Title: PF3D7_0817600 Uncharacterized protein, Plasmodium falciparum

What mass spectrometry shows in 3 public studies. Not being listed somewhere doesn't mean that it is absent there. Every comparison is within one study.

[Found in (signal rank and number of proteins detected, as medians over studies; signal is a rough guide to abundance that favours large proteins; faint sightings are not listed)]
cultured cells (Plasmodium falciparum with Homo sapiens) [no. 1400 of 2500 (1 study)]
gametocytes [no. 2500 of 4300 (1 study)]
cultured cells [no. 2900 of 4100 (1 study)]

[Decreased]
DPL deletion vs wild type, day 6, in Plasmodium falciparum IGP2 gametocytes in cultured human red blood cells: 1.8× (n=4)

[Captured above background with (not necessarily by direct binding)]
PhIL1-BirA-GFP with biotin vs wild-type 3D7 with biotin, in streptavidin pull-downs from Plasmodium falciparum PfPhIL1-BirA-GFP blood-stage parasites vs streptavidin pull-downs from Plasmodium falciparum 3D7 blood-stage parasites: 2.9× (n=2)